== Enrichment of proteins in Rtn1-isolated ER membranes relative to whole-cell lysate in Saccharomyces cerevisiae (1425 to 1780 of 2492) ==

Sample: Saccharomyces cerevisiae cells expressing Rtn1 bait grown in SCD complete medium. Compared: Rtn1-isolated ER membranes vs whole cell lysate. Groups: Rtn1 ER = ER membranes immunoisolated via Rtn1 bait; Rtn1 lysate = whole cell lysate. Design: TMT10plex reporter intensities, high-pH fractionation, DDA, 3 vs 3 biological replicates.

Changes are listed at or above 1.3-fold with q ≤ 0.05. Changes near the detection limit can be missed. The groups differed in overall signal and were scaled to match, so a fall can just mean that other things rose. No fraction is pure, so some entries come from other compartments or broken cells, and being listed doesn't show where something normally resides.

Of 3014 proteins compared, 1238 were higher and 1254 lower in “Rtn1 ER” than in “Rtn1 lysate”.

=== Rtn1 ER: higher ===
Gene	Protein	Factor	Consistent replicates
SKG1	Suppressor of lethality of KEX2 GAS1 double null mutant protein 1	3.9-fold	3/3
MIC12	MICOS complex subunit MIC12	3.9-fold	3/3
CDC42	Cell division control protein 42	3.9-fold	3/3
FIS1	Mitochondrial fission 1 protein	3.9-fold	3/3
CYC2	Cytochrome c mitochondrial import factor CYC2	3.9-fold	3/3
FMP30	N-acyl-phosphatidylethanolamine-hydrolyzing phospholipase D, mitochondrial	3.9-fold	3/3
TIM50	Mitochondrial import inner membrane translocase subunit TIM50	3.9-fold	3/3
MIC60	MICOS complex subunit MIC60	3.9-fold	3/3
PHB2	Prohibitin-2	3.9-fold	3/3
MCX1	ATP-dependent clpX-like chaperone, mitochondrial	3.8-fold	3/3
PLB2	Lysophospholipase 2	3.8-fold	3/3
MIC26	MICOS subunit MIC26	3.8-fold	3/3
FMP32	Protein FMP32, mitochondrial	3.8-fold	3/3
MGR1	Mitochondrial inner membrane i-AAA protease supercomplex subunit MGR1	3.8-fold	3/3
NDE1	External NADH-ubiquinone oxidoreductase 1, mitochondrial	3.7-fold	3/3
RCF1	Respiratory supercomplex factor 1, mitochondrial	3.7-fold	3/3
TOR1	Serine/threonine-protein kinase TOR1	3.7-fold	3/3
SEC7	ADP-ribosylation factor guanine nucleotide-exchange factor SEC7	3.7-fold	3/3
YME1	Mitochondrial inner membrane i-AAA protease supercomplex subunit YME1	3.7-fold	3/3
ATM1	Iron-sulfur clusters transporter ATM1, mitochondrial	3.7-fold	3/3
MGR3	Mitochondrial inner membrane i-AAA protease supercomplex subunit MGR3	3.6-fold	3/3
OM14	Mitochondrial outer membrane protein OM14	3.6-fold	3/3
TCD1	tRNA threonylcarbamoyladenosine dehydratase 1	3.6-fold	3/3
YTA12	Mitochondrial inner membrane m-AAA protease component YTA12	3.6-fold	3/3
RPL3	Large ribosomal subunit protein uL3	3.6-fold	3/3
SAM50	Sorting assembly machinery 50 kDa subunit	3.6-fold	3/3
RML2	Large ribosomal subunit protein uL2m	3.6-fold	3/3
SEC10	Exocyst complex component SEC10	3.6-fold	3/3
MIC27	MICOS complex subunit MIC27	3.6-fold	3/3
CBP6	Cytochrome B pre-mRNA-processing protein 6	3.6-fold	3/3
NUC1	Mitochondrial nuclease	3.5-fold	3/3
MRPL23	Large ribosomal subunit protein uL13m	3.5-fold	3/3
CDC7	Cell division control protein 7	3.5-fold	3/3
ATG8	Autophagy-related protein 8	3.5-fold	3/3
YIP3	Prenylated Rab acceptor 1	3.5-fold	3/3
BRF1	Transcription factor IIIB 70 kDa subunit	3.5-fold	3/3
RPS8A	Small ribosomal subunit protein eS8A	3.5-fold	3/3
MOB2	CBK1 kinase activator protein MOB2	3.5-fold	3/3
CYT1	Cytochrome c1, heme protein, mitochondrial	3.4-fold	3/3
IRA1	Inhibitory regulator protein IRA1	3.4-fold	3/3
MYO2	Myosin-2	3.3-fold	3/3
UBC7	Ubiquitin-conjugating enzyme E2 7	3.3-fold	3/3
LSB6	Phosphatidylinositol 4-kinase LSB6	3.3-fold	3/3
ERG6	Sterol 24-C-methyltransferase ERG6	3.3-fold	3/3
RPL16B	Large ribosomal subunit protein uL13B	3.3-fold	3/3
TAM41	Phosphatidate cytidylyltransferase, mitochondrial	3.3-fold	3/3
MYO4	Myosin-4	3.3-fold	3/3
NCA2	Nuclear control of ATPase protein 2	3.3-fold	3/3
VPS54	Vacuolar protein sorting-associated protein 54	3.3-fold	3/3
PCT1	Choline-phosphate cytidylyltransferase	3.2-fold	3/3
NUM1	Nuclear migration protein NUM1	3.2-fold	3/3
CIN8	Kinesin-like protein CIN8	3.2-fold	3/3
MKT1	Post-transcriptional regulator MKT1	3.2-fold	3/3
AHA1	Hsp90 co-chaperone AHA1	3.2-fold	3/3
OMA1	Mitochondrial metalloendopeptidase OMA1	3.2-fold	3/3
HSL1	Probable serine/threonine-protein kinase HSL1	3.2-fold	3/3
NDI1	Rotenone-insensitive NADH-ubiquinone oxidoreductase, mitochondrial	3.2-fold	3/3
QCR7	Cytochrome b-c1 complex subunit 7, mitochondrial	3.1-fold	3/3
COG3	Conserved oligomeric Golgi complex subunit 3	3.1-fold	3/3
MON2	Protein MON2	3.1-fold	3/3
DLD1	D-lactate dehydrogenase [cytochrome] 1, mitochondrial	3.1-fold	3/3
SKY1	Serine/threonine-protein kinase SKY1	3.1-fold	3/3
EHT1	Medium-chain fatty acid ethyl ester synthase/esterase 2	3.1-fold	3/3
EPL1	Enhancer of polycomb-like protein 1	3.1-fold	3/3
YPT52	GTP-binding protein YPT52	3.1-fold	3/3
DCK1	DOCK-like protein 1	3.1-fold	3/3
NTH2	Probable trehalase	3.1-fold	3/3
TOR2	Serine/threonine-protein kinase TOR2	3.1-fold	3/3
ATP4	ATP synthase subunit 4, mitochondrial	3.1-fold	3/3
ULP1	Ubiquitin-like-specific protease 1	3.1-fold	3/3
SEC3	Exocyst complex component SEC3	3-fold	3/3
CAF130	Protein CAF130	3-fold	3/3
CDC39	General negative regulator of transcription subunit 1	3-fold	3/3
TGL3	Triacylglycerol lipase 3	3-fold	3/3
BNR1	BNI1-related protein 1	3-fold	3/3
RPL24B	Large ribosomal subunit protein eL24B	3-fold	3/3
AIM36	Altered inheritance of mitochondria protein 36, mitochondrial	2.9-fold	3/3
HEM14	Protoporphyrinogen oxidase	2.9-fold	3/3
KAR2	Endoplasmic reticulum chaperone BiP	2.9-fold	3/3
SWR1	Helicase SWR1	2.9-fold	3/3
SCJ1	DnaJ-related protein SCJ1	2.9-fold	3/3
YGL117W	Uncharacterized protein YGL117W	2.9-fold	3/3
SEC18	Vesicular-fusion protein SEC18	2.9-fold	3/3
PAM16	Mitochondrial import inner membrane translocase subunit TIM16	2.8-fold	3/3
RGR1	Mediator of RNA polymerase II transcription subunit 14	2.8-fold	3/3
HHF1	Histone H4	2.8-fold	3/3
AIM39	Altered inheritance of mitochondria protein 39, mitochondrial	2.8-fold	3/3
DBF2	Cell cycle protein kinase DBF2	2.8-fold	3/3
RAD5	DNA repair protein RAD5	2.8-fold	3/3
YOR296W	Uncharacterized protein YOR296W	2.7-fold	3/3
RPS5	Small ribosomal subunit protein uS7	2.7-fold	3/3
VIR1	Protein virilizer	2.7-fold	3/3
BBP1	Spindle pole component BBP1	2.7-fold	3/3
OXA1	Mitochondrial inner membrane protein OXA1	2.7-fold	3/3
PET10	Protein PET10	2.7-fold	3/3
MDN1	Midasin	2.7-fold	3/3
SEN34	tRNA-splicing endonuclease subunit SEN34	2.7-fold	3/3
SEC6	Exocyst complex component SEC6	2.7-fold	3/3
ANR2	Uncharacterized protein ANR2	2.7-fold	3/3
VAC14	Vacuole morphology and inheritance protein 14	2.7-fold	3/3
APL3	AP-2 complex subunit alpha	2.7-fold	3/3
GRR1	SCF E3 ubiquitin ligase complex F-box protein GRR1	2.7-fold	3/3
COX6	Cytochrome c oxidase subunit 6, mitochondrial	2.7-fold	3/3
SEC8	Exocyst complex component SEC8	2.7-fold	3/3
MYO1	Myosin-1	2.7-fold	3/3
MSC1	Meiotic sister chromatid recombination protein 1	2.7-fold	3/3
TGL5	Triacylglycerol lipase 5	2.6-fold	3/3
MDJ2	Mitochondrial DnaJ homolog 2	2.6-fold	3/3
RPL23A	Large ribosomal subunit protein uL14A	2.6-fold	3/3
RSR1	Ras-related protein RSR1	2.6-fold	3/3
UPF3	Nonsense-mediated mRNA decay protein 3	2.6-fold	3/3
SEC15	Exocyst complex component SEC15	2.6-fold	3/3
GCN1	eIF-2-alpha kinase activator GCN1	2.6-fold	3/3
NUT1	Mediator of RNA polymerase II transcription subunit 5	2.6-fold	3/3
IRA2	Inhibitory regulator protein IRA2	2.6-fold	3/3
SAM35	Sorting assembly machinery 35 kDa subunit	2.6-fold	3/3
STE18	Guanine nucleotide-binding protein subunit gamma	2.6-fold	3/3
SEC5	Exocyst complex component SEC5	2.6-fold	3/3
TGL4	Triacylglycerol lipase 4	2.6-fold	3/3
NUP157	Nucleoporin NUP157	2.6-fold	3/3
TTI1	TEL2-interacting protein 1	2.5-fold	3/3
YBR197C	Uncharacterized protein YBR197C	2.5-fold	3/3
SRY1	L-threo-3-hydroxyaspartate ammonia-lyase	2.5-fold	3/3
VPS8	Vacuolar protein sorting-associated protein 8	2.5-fold	3/3
VMA8	V-type proton ATPase subunit D	2.5-fold	3/3
ATP17	ATP synthase subunit f, mitochondrial	2.5-fold	3/3
STT4	Phosphatidylinositol 4-kinase STT4	2.5-fold	3/3
ECM29	Proteasome component ECM29	2.5-fold	3/3
YOR131C	Uncharacterized hydrolase YOR131C	2.5-fold	3/3
ATG11	Autophagy-related protein 11	2.5-fold	3/3
RPL2A	Large ribosomal subunit protein uL2A	2.5-fold	3/3
LSB1	LAS seventeen-binding protein 1	2.5-fold	3/3
MFG1	Morphogenetic regulator of filamentous growth protein 1	2.5-fold	3/3
STU1	Protein STU1	2.5-fold	3/3
NDE2	External NADH-ubiquinone oxidoreductase 2, mitochondrial	2.5-fold	3/3
BNI1	Protein BNI1	2.5-fold	3/3
STE4	Guanine nucleotide-binding protein subunit beta	2.5-fold	3/3
SAM37	Sorting assembly machinery 37 kDa subunit	2.4-fold	3/3
GEA2	ARF guanine-nucleotide exchange factor 2	2.4-fold	3/3
TOM5	Mitochondrial import receptor subunit TOM5	2.4-fold	3/3
PKC1	Protein kinase C-like 1	2.4-fold	3/3
HHT1	Histone H3	2.4-fold	3/3
TFC1	Transcription factor tau 95 kDa subunit	2.4-fold	3/3
RIF1	Telomere length regulator protein RIF1	2.4-fold	3/3
MEH1	Protein MEH1	2.4-fold	3/3
DOP1	Protein DOP1	2.4-fold	3/3
COX13	Cytochrome c oxidase subunit 13, mitochondrial	2.4-fold	3/3
PPN1	Endopolyphosphatase	2.4-fold	3/3
FAB1	1-phosphatidylinositol 3-phosphate 5-kinase FAB1	2.4-fold	3/3
NUP170	Nucleoporin NUP170	2.4-fold	3/3
LDH1	Lipid droplet hydrolase 1	2.4-fold	3/3
YBR138C	Uncharacterized protein YBR138C	2.4-fold	3/3
RGD3	Rho-GTPase-activating protein RGD3	2.3-fold	3/3
SOG2	Leucine-rich repeat-containing protein SOG2	2.3-fold	3/3
TRS130	Trafficking protein particle complex II-specific subunit 130	2.3-fold	3/3
CBP3	Protein CBP3, mitochondrial	2.3-fold	3/3
MGS1	DNA-dependent ATPase MGS1	2.3-fold	3/3
EXO70	Exocyst complex component EXO70	2.3-fold	3/3
FAA4	Long-chain-fatty-acid--CoA ligase 4	2.3-fold	3/3
EFR3	Protein EFR3	2.3-fold	3/3
CPS1	Carboxypeptidase S	2.3-fold	3/3
NOP8	60S ribosome subunit biogenesis protein NOP8	2.3-fold	3/3
NUP192	Nucleoporin NUP192	2.3-fold	3/3
DBF20	Serine/threonine-protein kinase DBF20	2.3-fold	3/3
BUD6	Bud site selection protein 6	2.3-fold	3/3
PEP3	Vacuolar membrane protein PEP3	2.3-fold	3/3
OSH2	Oxysterol-binding protein homolog 2	2.2-fold	3/3
SDH1	Succinate dehydrogenase [ubiquinone] flavoprotein subunit, mitochondrial	2.2-fold	3/3
BEM3	GTPase-activating protein BEM3	2.2-fold	3/3
COX5A	Cytochrome c oxidase subunit 5A, mitochondrial	2.2-fold	3/3
SIL1	Nucleotide exchange factor SIL1	2.2-fold	3/3
MPT5	Suppressor protein MPT5	2.2-fold	3/3
YJU3	Monoglyceride lipase	2.2-fold	3/3
CEX1	Cytoplasmic export protein 1	2.2-fold	3/3
SCH9	Serine/threonine-protein kinase SCH9	2.2-fold	3/3
SCY1	Protein kinase-like protein SCY1	2.2-fold	3/3
VPS53	Vacuolar protein sorting-associated protein 53	2.2-fold	3/3
RPS2	Small ribosomal subunit protein uS5	2.2-fold	3/3

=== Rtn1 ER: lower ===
Symbol	Protein	Factor	Consistent replicates
GCD10	tRNA (adenine(58)-N(1))-methyltransferase non-catalytic subunit TRM6	2.5-fold	3/3
PRE8	Proteasome subunit alpha type-2	2.5-fold	3/3
LEU1	3-isopropylmalate dehydratase	2.5-fold	3/3
CAP2	F-actin-capping protein subunit beta	2.5-fold	3/3
RMD9	RNA-binding protein RMD9, mitochondrial	2.5-fold	3/3
CUB1	Cu(2+) suppressing and bleomycin sensitive protein 1	2.5-fold	3/3
SRP14	Signal recognition particle subunit SRP14	2.5-fold	3/3
PRE5	Proteasome subunit alpha type-6	2.4-fold	3/3
HMF1	Protein HMF1	2.4-fold	3/3
POL31	DNA polymerase delta small subunit	2.4-fold	3/3
ARP5	Actin-related protein 5	2.4-fold	3/3
RSM24	Small ribosomal subunit protein mS35	2.4-fold	3/3
DUS4	tRNA-dihydrouridine(20a/20b) synthase [NAD(P)+]	2.4-fold	3/3
PRS3	Ribose-phosphate pyrophosphokinase 3	2.4-fold	3/3
RPC34	DNA-directed RNA polymerase III subunit RPC6	2.4-fold	3/3
PRE10	Probable proteasome subunit alpha type-7	2.4-fold	3/3
PDR16	Phosphatidylinositol transfer protein PDR16	2.4-fold	3/3
RUD3	GRIP domain-containing protein RUD3	2.4-fold	3/3
JIP5	WD repeat-containing protein JIP5	2.4-fold	3/3
VTS1	RNA-binding protein VTS1	2.4-fold	3/3
NIF3	NGG1-interacting factor 3	2.4-fold	3/3
CCS1	Superoxide dismutase 1 copper chaperone	2.4-fold	3/3
TRM2	tRNA (uracil(54)-C(5))-methyltransferase	2.4-fold	3/3
ABP1	Actin-binding protein	2.4-fold	3/3
ACF2	Glucan endo-1,3-beta-D-glucosidase 2	2.4-fold	3/3
SEC17	Alpha-soluble NSF attachment protein	2.4-fold	3/3
PTC3	Protein phosphatase 2C homolog 3	2.4-fold	3/3
GCD11	Eukaryotic translation initiation factor 2 subunit gamma	2.4-fold	3/3
GPD1	Glycerol-3-phosphate dehydrogenase [NAD(+)] 1	2.4-fold	3/3
SKI6	Exosome complex component SKI6	2.4-fold	3/3
RPN8	26S proteasome regulatory subunit RPN8	2.4-fold	3/3
RIB4	6,7-dimethyl-8-ribityllumazine synthase	2.4-fold	3/3
RCL1	rRNA processing protein RCL1	2.4-fold	3/3
URC2	Uracil catabolism protein 2	2.4-fold	3/3
PRS1	Ribose-phosphate pyrophosphokinase 1	2.3-fold	3/3
RQC2	Ribosome quality control complex subunit 2	2.3-fold	3/3
SSA2	Heat shock protein SSA2	2.3-fold	3/3
HEM3	Porphobilinogen deaminase	2.3-fold	3/3
SYF2	Pre-mRNA-splicing factor SYF2	2.3-fold	3/3
BFR2	Protein BFR2	2.3-fold	3/3
SGM1	Protein SGM1	2.3-fold	3/3
PSP2	Protein PSP2	2.3-fold	3/3
VPS27	Vacuolar protein sorting-associated protein 27	2.3-fold	3/3
CMK1	Calcium/calmodulin-dependent protein kinase I	2.3-fold	3/3
ARP6	Actin-like protein ARP6	2.3-fold	3/3
EFT1	Elongation factor 2	2.3-fold	3/3
MRPL17	Large ribosomal subunit protein mL46	2.3-fold	3/3
PDI1	Protein disulfide-isomerase	2.3-fold	3/3
TRP2	Anthranilate synthase component 1	2.3-fold	3/3
YMR124W	Uncharacterized protein YMR124W	2.3-fold	3/3
NPT1	Nicotinate phosphoribosyltransferase	2.3-fold	3/3
THI20	Hydroxymethylpyrimidine/phosphomethylpyrimidine kinase THI20	2.3-fold	3/3
RSM18	Small ribosomal subunit protein bS18m	2.3-fold	3/3
RIB2	Bifunctional protein RIB2	2.3-fold	3/3
TPA1	Prolyl 3,4-dihydroxylase TPA1	2.3-fold	3/3
MTD1	Methylenetetrahydrofolate dehydrogenase [NAD(+)]	2.3-fold	3/3
MRD1	Multiple RNA-binding domain-containing protein 1	2.3-fold	3/3
YNL035C	Uncharacterized WD repeat-containing protein YNL035C	2.3-fold	3/3
ARG7	Arginine biosynthesis bifunctional protein ArgJ, mitochondrial	2.3-fold	3/3
PCS60	Oxalate--CoA ligase	2.3-fold	3/3
KAE1	tRNA N6-adenosine threonylcarbamoyltransferase	2.3-fold	3/3
SFH1	Chromatin structure-remodeling complex subunit SFH1	2.3-fold	3/3
PPM2	tRNA wybutosine-synthesizing protein 4	2.3-fold	3/3
ARB1	ABC transporter ATP-binding protein ARB1	2.3-fold	3/3
ILV6	Acetolactate synthase small subunit, mitochondrial	2.3-fold	3/3
YPR172W	Pyridoxamine 5'-phosphate oxidase homolog	2.3-fold	3/3
LRS4	Monopolin complex subunit LRS4	2.3-fold	3/3
PRX1	Peroxiredoxin PRX1, mitochondrial	2.3-fold	3/3
SEC14	SEC14 cytosolic factor	2.3-fold	3/3
NUP1	Nucleoporin NUP1	2.3-fold	3/3
GAD1	Glutamate decarboxylase	2.3-fold	3/3
RPS9B	Small ribosomal subunit protein uS4B	2.3-fold	3/3
DDP1	Diphosphoinositol polyphosphate phosphohydrolase DDP1	2.3-fold	3/3
SPT2	Protein SPT2	2.3-fold	3/3
CIS3	Cell wall mannoprotein CIS3	2.3-fold	3/3
PDB1	Pyruvate dehydrogenase E1 component subunit beta, mitochondrial	2.3-fold	3/3
YGL159W	Uncharacterized protein YGL159W	2.3-fold	3/3
DUG2	Probable di- and tripeptidase DUG2	2.3-fold	3/3
QNS1	Glutamine-dependent NAD(+) synthetase	2.2-fold	3/3
DIG1	Down-regulator of invasive growth 1	2.2-fold	3/3
BNA3	Probable kynurenine--oxoglutarate transaminase BNA3	2.2-fold	3/3
SNU71	U1 small nuclear ribonucleoprotein component SNU71	2.2-fold	3/3
PTC2	Protein phosphatase 2C homolog 2	2.2-fold	3/3
NUP57	Nucleoporin NUP57	2.2-fold	3/3
SKP2	F-box protein SKP2	2.2-fold	3/3
ADE2	Phosphoribosylaminoimidazole carboxylase	2.2-fold	3/3
SUI3	Eukaryotic translation initiation factor 2 subunit beta	2.2-fold	3/3
MET1	Uroporphyrinogen-III C-methyltransferase	2.2-fold	3/3
LAA2	Clathrin adapter accessory protein LAA2	2.2-fold	3/3
NUP60	Nucleoporin NUP60	2.2-fold	3/3
HEL2	E3 ubiquitin-protein ligase HEL2	2.2-fold	3/3
AMD1	AMP deaminase	2.2-fold	3/3
SMD1	Small nuclear ribonucleoprotein Sm D1	2.2-fold	3/3
RPF1	Ribosome production factor 1	2.2-fold	3/3
YGR250C	Uncharacterized RNA-binding protein YGR250C	2.2-fold	3/3
SAD1	Pre-mRNA-splicing factor SAD1	2.2-fold	3/3
DBP10	ATP-dependent RNA helicase DBP10	2.2-fold	3/3
MET7	Folylpolyglutamate synthase	2.2-fold	3/3
NQM1	Transaldolase NQM1	2.2-fold	3/3
HAS1	ATP-dependent RNA helicase HAS1	2.2-fold	3/3
URA6	Uridylate kinase	2.2-fold	3/3
YGP1	Protein YGP1	2.2-fold	3/3
ZTA1	Probable quinone oxidoreductase	2.2-fold	3/3
ACS2	Acetyl-coenzyme A synthetase 2	2.2-fold	3/3
APD1	Actin patches distal protein 1	2.2-fold	3/3
RPN1	26S proteasome regulatory subunit RPN1	2.2-fold	3/3
MET10	Sulfite reductase [NADPH] flavoprotein component	2.2-fold	3/3
HSP104	Heat shock protein 104	2.2-fold	3/3
AIM45	Probable electron transfer flavoprotein subunit alpha, mitochondrial	2.2-fold	3/3
TES1	Peroxisomal acyl-coenzyme A thioester hydrolase 1	2.2-fold	3/3
AAT2	Aspartate aminotransferase, cytoplasmic	2.2-fold	3/3
MRPL13	Large ribosomal subunit protein mL50	2.1-fold	3/3
SIF2	SIR4-interacting protein SIF2	2.1-fold	3/3
CIR2	Probable electron transfer flavoprotein-ubiquinone oxidoreductase, mitochondrial	2.1-fold	3/3
MTC1	Maintenance of telomere capping protein 1	2.1-fold	3/3
ZPR1	Zinc finger chaperone ZPR1	2.1-fold	3/3
ARH1	Probable NADPH:adrenodoxin oxidoreductase, mitochondrial	2.1-fold	3/3
SPC42	Spindle pole body component SPC42	2.1-fold	3/3
HDA1	Histone deacetylase HDA1	2.1-fold	3/3
IES3	Ino eighty subunit 3	2.1-fold	3/3
GDB1	Glycogen debranching enzyme	2.1-fold	3/3
MOT2	General negative regulator of transcription subunit 4	2.1-fold	3/3
LGE1	Transcriptional regulatory protein LGE1	2.1-fold	3/3
BSP1	F-actin capping regulator BSP1	2.1-fold	3/3
MRPL4	Large ribosomal subunit protein uL29m	2.1-fold	3/3
BMS1	Ribosome biogenesis protein BMS1	2.1-fold	3/3
STE23	A-factor-processing enzyme	2.1-fold	3/3
MAM33	Mitochondrial acidic protein MAM33	2.1-fold	3/3
CTI6	Histone deacetylase complex subunit CTI6	2.1-fold	3/3
RSC1	Chromatin structure-remodeling complex subunit RSC1	2.1-fold	3/3
CAM1	Elongation factor 1-gamma 1	2.1-fold	3/3
BET2	Geranylgeranyl transferase type-2 subunit beta	2.1-fold	3/3
RUP1	UBA domain-containing protein RUP1	2.1-fold	3/3
SPC110	Spindle pole body component 110	2.1-fold	3/3
IPI3	Pre-rRNA-processing protein IPI3	2.1-fold	3/3
EFM4	Protein-lysine N-methyltransferase EFM4	2.1-fold	3/3
HBT1	Protein HBT1	2.1-fold	3/3
RSM23	Small ribosomal subunit protein mS29	2.1-fold	3/3
GSY2	Glycogen [starch] synthase isoform 2	2.1-fold	3/3
ENT1	Epsin-1	2.1-fold	3/3
MMF1	Protein MMF1, mitochondrial	2.1-fold	3/3
ECM10	Heat shock protein SSC3, mitochondrial	2.1-fold	3/3
HAA1	Transcriptional activator HAA1	2.1-fold	3/3
UTP21	U3 small nucleolar RNA-associated protein 21	2.1-fold	3/3
RTF1	RNA polymerase-associated protein RTF1	2.1-fold	3/3
HSM3	DNA mismatch repair protein HSM3	2.1-fold	3/3
PAF1	RNA polymerase II-associated protein 1	2.1-fold	3/3
CPR1	Peptidyl-prolyl cis-trans isomerase	2.1-fold	3/3
YGR130C	Uncharacterized protein YGR130C	2-fold	3/3
LDB19	Protein LDB19	2-fold	3/3
SLU7	Pre-mRNA-splicing factor SLU7	2-fold	3/3
OPY1	Pleckstrin homology domain protein OPY1	2-fold	3/3
TFG2	Transcription initiation factor IIF subunit beta	2-fold	3/3
YAP3	AP-1-like transcription factor YAP3	2-fold	3/3
FAS1	Fatty acid synthase subunit beta	2-fold	3/3
ATP3	ATP synthase subunit gamma, mitochondrial	2-fold	3/3
SSD1	Protein SSD1	2-fold	3/3
TSL1	Trehalose synthase complex regulatory subunit TSL1	2-fold	3/3
SDH8	Succinate dehydrogenase assembly factor 4, mitochondrial	2-fold	3/3
NSA1	Ribosome biogenesis protein NSA1	2-fold	3/3
LCP5	U3 small nucleolar ribonucleoprotein protein LCP5	2-fold	3/3
TMA108	Protein TMA108	2-fold	3/3
NOP7	Pescadillo homolog	2-fold	3/3
TYW3	tRNA wybutosine-synthesizing protein 3	2-fold	3/3
UTP22	U3 small nucleolar RNA-associated protein 22	2-fold	3/3
PHO2	Regulatory protein PHO2	2-fold	3/3
NOP6	Nucleolar protein 6	2-fold	3/3
APE4	Aspartyl aminopeptidase 4	2-fold	3/3
RBG1	Ribosome-interacting GTPase 1	2-fold	3/3
TMA64	Translation machinery-associated protein 64	2-fold	3/3
GLC3	1,4-alpha-glucan-branching enzyme	2-fold	3/3
SMT3	Ubiquitin-like protein SMT3	2-fold	3/3
COX12	Cytochrome c oxidase subunit 12, mitochondrial	2-fold	3/3
RAM1	Protein farnesyltransferase subunit beta	2-fold	3/3
UTP5	U3 small nucleolar RNA-associated protein 5	2-fold	3/3
DST1	Transcription elongation factor S-II	2-fold	3/3
IRC25	Proteasome chaperone 3	2-fold	3/3
PRP42	U1 small nuclear ribonucleoprotein component PRP42	2-fold	3/3